# PC 18:2

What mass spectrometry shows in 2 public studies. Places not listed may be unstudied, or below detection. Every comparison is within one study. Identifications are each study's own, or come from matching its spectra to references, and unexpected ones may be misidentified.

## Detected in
cultured cells (Trypanosoma brucei brucei) [2 studies]

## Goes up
MMV688279 (0.5 µM, 5 h) vs DMSO — cultured bloodstream-form Trypanosoma brucei brucei strain 427 cells — 1.9x (n=4)
MMV688776 (0.5 µM, 5 h) vs DMSO — cultured bloodstream-form Trypanosoma brucei brucei strain 427 cells — 5.7x (n=3)
MMV688796 (0.5 µM, 5 h) vs DMSO — cultured bloodstream-form Trypanosoma brucei brucei strain 427 cells — 9.3x (n=3)
MMV688797 (0.5 µM, 5 h) vs DMSO — cultured bloodstream-form Trypanosoma brucei brucei strain 427 cells — 4.2x (n=4)
MMV688958 (0.5 µM, 5 h) vs DMSO — cultured bloodstream-form Trypanosoma brucei brucei strain 427 cells — 6x (n=4)
MIPS15 (1 µM, 5 h) vs DMSO — cultured bloodstream-form Trypanosoma brucei brucei strain 427 cells — 1.8x (n=4)